== Zea mays ZEAMMB73_Zm00001d049351 (3-hydroxyacyl-[acyl-carrier-protein] dehydratase) [C0HJ53] ==

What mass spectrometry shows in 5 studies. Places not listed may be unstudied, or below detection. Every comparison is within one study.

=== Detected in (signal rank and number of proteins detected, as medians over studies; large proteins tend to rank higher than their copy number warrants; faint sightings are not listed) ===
• leaf; rank 720 of 1400 (2 studies, 620 to 820)
• root; rank 660 of 1000 (4 studies, 620 to 1200)

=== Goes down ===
• RuBisCO-depleted leaf extracts of maize inbred B73 | drought (10 days) vs well-watered, in inbred B73 | 1.8-fold (n=3)
• leaves of popcorn maize seedlings of the osmotic-sensitive inbred line 1877-3 | PEG osmotic stress vs control in sensitive line | 1.9-fold (n=3)